Title: Tmeff1 – Tomoregulin-1 in Mus musculus

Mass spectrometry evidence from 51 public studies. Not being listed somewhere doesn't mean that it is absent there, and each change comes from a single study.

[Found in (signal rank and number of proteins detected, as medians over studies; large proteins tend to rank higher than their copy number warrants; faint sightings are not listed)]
• cerebrospinal fluid  rank 880 of 2100 (2 studies, 730 to 1000)
• cultured hippocampal neurons  rank 1600 of 4400 (1 study)
• primary neurons  rank 2500 of 9200 (1 study)
• cortical neurons  rank 2400 of 6000 (5 studies, 1200 to 4400)
• embryonic cerebral cortex  rank 2900 of 6200 (2 studies, 2800 to 3000)
• hippocampal neurons  rank 3300 of 7300 (2 studies, 2600 to 3900)
• prefrontal cortex  rank 2900 of 5100 (1 study)
• striatum  rank 3600 of 7800 (3 studies)
• hippocampus  rank 3500 of 6900 (6 studies, 1400 to 3800)
• cerebral cortex  rank 3500 of 6700 (6 studies, 1500 to 4700)
• embryo head  rank 3800 of 7400 (1 study)
• brain  rank 3700 of 6300 (10 studies, middle half 3100 to 4000)
• hypothalamus  rank 4200 of 6700 (4 studies, 3100 to 4700)
• thalamus  rank 4900 of 8800 (1 study)
• somites  rank 4700 of 7500 (1 study)
• anterior presomitic mesoderm  rank 4800 of 7500 (1 study)
• posterior presomitic mesoderm  rank 4800 of 7400 (1 study)

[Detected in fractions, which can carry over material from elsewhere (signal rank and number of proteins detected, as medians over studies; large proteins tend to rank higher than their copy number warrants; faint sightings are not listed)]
• embryonic stem cells, cell surface  rank 260 of 1000 (1 study)
• frontal cortex, synaptosomes  rank 820 of 3000 (1 study)

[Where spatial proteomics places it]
• plasma membrane  cortical neurons

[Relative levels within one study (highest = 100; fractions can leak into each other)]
• cerebral cortex 100, hippocampus 89, cerebellum 26
• fractions of 4T1 cells: small extracellular vesicles 100, motile vesicles 20, blebbisomes 5, 2800 g pellet 4, down to large extracellular vesicles 4

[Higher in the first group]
• CYLD-deficient vs wild-type, day 4 of reprogramming [mouse embryonic fibroblasts and early iPSC colonies during reprogramming with Yamanaka factors]: 1.5x (n=3)
• E17 vs E15.5 [polysome fraction from neocortex of CD-1 mice]: 1.9x (n=3)

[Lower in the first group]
• 4 weeks vs 1 week of age [brain of C57BL/6J mice]: 4.6x (n=9)

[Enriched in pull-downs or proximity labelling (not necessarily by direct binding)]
• anti-IgLON5 antibody-induced IgLON5 cluster proximity labeling vs control IgG labeling [primary hippocampal neurons from wild-type neonatal mice cultured to DIV12, biotinylated by antibody-guided proximity labeling]: 9.1x (n=4)
• TMEM192-3xHA anti-HA LysoIP vs untagged background, cells expressing human APOE3 [anti-HA lysosome immunoprecipitates from mouse Neuro-2a neuroblastoma cells]: 3500x (n=3)

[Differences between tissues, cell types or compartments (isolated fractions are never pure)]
• MoVes vs small EVs [extracellular vesicles from mouse 4T1 breast cancer cells]: 4.5x lower (n=3)
• MoVes vs large EVs [extracellular vesicles from mouse 4T1 breast cancer cells]: 4.6x higher (n=3)
• nucleus vs whole cell input [mouse neural stem cells]: 1.5x higher (n=4)